## PBANKA_0205400 proteasome subunit beta type-3, putative in Plasmodium berghei

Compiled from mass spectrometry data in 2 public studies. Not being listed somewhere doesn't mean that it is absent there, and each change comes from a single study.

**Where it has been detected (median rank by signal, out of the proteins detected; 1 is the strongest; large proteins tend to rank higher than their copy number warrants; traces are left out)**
• zygotes [no. 260 of 1200 (1 study)]
• salivary gland (Anopheles gambiae with Plasmodium berghei) [no. 1900 of 3000 (1 study)]

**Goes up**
• salivary glands of adult female Anopheles gambiae mosquitoes; Plasmodium berghei infection vs uninfected: quantified only in P. berghei infected (n=3)